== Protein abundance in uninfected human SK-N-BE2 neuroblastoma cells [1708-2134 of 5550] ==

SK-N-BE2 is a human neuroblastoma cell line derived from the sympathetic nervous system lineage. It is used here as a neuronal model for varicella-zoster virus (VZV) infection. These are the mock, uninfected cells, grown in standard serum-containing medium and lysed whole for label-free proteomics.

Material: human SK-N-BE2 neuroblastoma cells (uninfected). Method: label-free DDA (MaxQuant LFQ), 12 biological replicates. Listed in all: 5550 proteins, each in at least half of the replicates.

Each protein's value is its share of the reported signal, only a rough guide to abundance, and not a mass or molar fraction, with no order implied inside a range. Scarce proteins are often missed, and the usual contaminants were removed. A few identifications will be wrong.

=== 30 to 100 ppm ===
A0A1W2PRB8, Cofactor required for Sp1 transcriptional activation subunit 6
AAAS
ACADVL
ACBD3
ACOT9
AFDN
AGL
AGO2
AHCYL1/AHCYL2
AKAP8
AKAP9
AKR1C3
ALDH3A2
ANXA11
AP1B1
AP1G1
AP3B1
AP3M1
APP
ARHGAP17
ARID1B
ARL6IP5
ARMC6
ARPC3
ASAP1
ASCC3
ASPSCR1
ASXL1
ATP1A3
ATP1B3
ATP2B1
ATP5MG
ATP6V0A1
ATP6V1E1
ATP6V1H
AURKB
BAG3
BCL2L13
BICD2
BIRC6
BLTP3A
BPHL
CADM1
CAPNS1
CASK
CC2D1A
CCDC88A
CDC42BPB
CDH2
CDK12
CDK5RAP3
CDKN2AIP
CFL2
CHD1
CHD7
CHEK1
CHLSN
CHMP4B
CHP1
CMBL
CMPK1
CMTR1
CNDP2
CNPY3
COMT
COPS5
COPS6
COPS7B
COPZ1
CORO1B
CORO7
COX6B1
COX7A2
CPLX2
CPPED1
CRABP2
CRACD
CRTAP
CSNK2A2
CSTF1
CUL2
CWC15
CWF19L1
CYP51A1
DAD1
DAP3
DBNL
DCAF7
DCAKD
DCTN3
DCTN4
DCXR
DDR2
DDX20
DDX52
DHCR24
DHFR
DHX16
DHX29
DHX37
DHX8
DIS3
DNAJA3
DNAJC2
DNM1
DPM1
DYNC1LI2
DYNLRB1
EDC3
EEFSEC
EHD1
EIF2B2
EIF2B5
EXOC4
EXOSC1
EXOSC2
EXOSC3
EXOSC4
EXOSC6
EXOSC8
EXOSC9
FABP3
FABP6
FAF1
FAM162A
FAM50A
FDFT1
FIP1L1
FKBP1A
FKBP2
FKBP9
FLNC
FMNL2
GBF1
GGCT
GIGYF2
GIT1
GLRX5
GLYR1
GOLGA2
GOLGA3
GORASP2
GPATCH4
GPD2
GPKOW
GPSM1
GRSF1
GSTM2
H1-4
HAGH
HARS2
HAT1
HBS1L
HIBADH
HMGN1
HMGN2
HPCAL1
HPF1
HTRA2
IMPA1
IMPDH1
INCENP
INTS1
INTS13
IWS1
KDM2A
KEAP1
KGD4
KHDRBS3
KIF2C
KIF4A
KNOP1
KNTC1
KRAS
KRI1
LAMP1
LAMTOR1
LAMTOR5
LAS1L
LASP1
LCLAT1
LEO1
LIMCH1
LIN7C
LRRFIP1
LSM14B
LSM3
LSM6
LSM8
LSS
LYPLA2
MAK16
MAP1LC3B/MAP1LC3B2
MARK2
MAVS
MESD
METAP1
METTL13
MEX3A
MFN2
MGME1
MIA3
MMUT
MOGS
MRI1
MRPL1
MRPL13
MRPL14
MRPL16
MRPL24
MRPL27
MRPL28
MRPL47
MRPL49
MRPL50
MRPL9
MRPS22
MRPS23
MRPS30
MRPS31
MRPS34
MRPS35
MRPS9
MRRF
MYCN
NBAS
NDUFA10
NDUFA13
NDUFA7
NDUFB11
NDUFB9
NDUFS4
NEDD8
NELFA
NELFB
NENF
NHLRC2
NIF3L1
NIP7
NIT2
NOC4L
NOL7
NOL9
NRCAM
NSFL1C
NUBP2
NUCKS1
NUDT11
NUP43
NUP54
NUP62
NUP88
OSBP
OXA1L
PACSIN2
PAF1
PAIP1
PAK1IP1
PALS2
PAPOLA
PDCL3
PDGFRB
PDHX
PDIA2
PDLIM5
PDXP
PEPD
PGM1
PGM2
PGRMC2
PHC2
PHF14
PHF3
PICALM
PLPBP
PLXNB2
POLA1
POLD1
POLDIP2
POLR1C
POLR2C
POLR2H
PPHLN1
PPIF
PPIH
PPP1R9B
PPP2R5D
PPP2R5E
PPP3CA
PPP4R3A
PPP6C
PPT1
PQBP1
PRC1
PRKACB
PRKAR1A
PRKAR2B
PRMT3
PROX1
PRPF31
PRPF38A
PRPF38B
PSMD5
PSME2
PSPH
PTGES2
PTK2
PTMS
PTPN11
PUS1
PWP1
QTRT1
RAB18
RAB21
RAB3GAP1
RAB8A
RBBP5
RBM19
RBM22
RDH14
REEP5
REXO2
RHOT2
RING1
RMDN1
RNF214
RNMT
ROCK2
RPRD1B
RRM2
RRP15
RRP7A
RTF1
SATB1
SBDS
SCAF8
SCFD1
SCP2
SDF4
SF3B6
SKIC2
SKIC3
SLC25A1
SLC33A1
SLC4A1AP
SMARCB1
SMARCD2
SMNDC1
SMPD4
SNRPG/SNRPGP15
SNX1
SNX27
SNX5
SORL1
SPEN
SPIN1
SRBD1
SSR1
STAM
STAT1
STK26
STK39
SUCLG2
SUN1
SYTL4
TATDN1
TBCB
TBL2
TES
TFAP2B
TFIP11
THEM6
THNSL1
THOC1
THOC5
TICAM2/TMED7
TIMM10
TMED9
TMEM119
TMEM214
TMX4
TNPO3
TOMM20
TOMM40
TP53I3
TPM1
TRIM33
TRIO
TRIP12
TRIR
TRMT112
TRMT1L
TTF2
TUBG1/TUBG2
TWF2
TXNDC12
UBE2D3
UBE2T
UBE2V2
UBE3A
UBE4A
UBFD1
UBQLN4
UBR5
UCHL3
UFD1
UMPS
UQCRQ
URB1
UTP11
VAMP3
VIRMA
WDR33
WDR74
WDR77
WTAP
XPNPEP1
XRCC1
YKT6
ZC3H13
ZC3H18
ZC3H4
ZCCHC8
ZMYM4
ZMYND8
ZNF280C
ZYX